## At2g18940 Pentatricopeptide repeat-containing protein At2g18940, chloroplastic in Arabidopsis thaliana

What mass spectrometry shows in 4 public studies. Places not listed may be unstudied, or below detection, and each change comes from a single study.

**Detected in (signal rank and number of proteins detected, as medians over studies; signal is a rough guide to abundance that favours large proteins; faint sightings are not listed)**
whole plant: rank 4500 of 10000 (1 study)

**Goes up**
gun1-101 clpc1 double mutant (20 days) vs wild type (11 days) [seedlings of Arabidopsis thaliana Col-0]: 2.3x (n=3)

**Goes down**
nitrogen starvation vs control with nitrogen, in atg7 knockout [Arabidopsis thaliana plants]: quantified only in atg7 control (n=4)

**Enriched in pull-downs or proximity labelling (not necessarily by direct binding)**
UV crosslinked vs non-crosslinked oligo(dT) capture [oligo(dT) RNA interactome capture pull-downs from leaves of mature Arabidopsis thaliana Col-0 plants]: 3.3x (n=4)